**Aminopeptidase (CELE_T07F10.1) in Caenorhabditis elegans**

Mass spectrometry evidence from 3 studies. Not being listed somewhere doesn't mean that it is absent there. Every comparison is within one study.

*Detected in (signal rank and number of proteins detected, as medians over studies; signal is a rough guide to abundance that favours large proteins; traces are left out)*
* young adult [#2100 of 5400 (1 study)]
* whole body [#2200 of 4900 (2 studies, 1600 to 2800)]

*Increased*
* day 15 vs day 1 of adulthood, wild type, in whole adult C. elegans worms: 2x (n=4)
* adult day 12 vs adult day 2, both control RNAi, in whole adult Caenorhabditis elegans worms fed E. coli HT115: 3x (n=5)

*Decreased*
* daf-2(e1370) vs wild type, both at day 15 of adulthood, in whole adult C. elegans worms: 2.5x (n=4)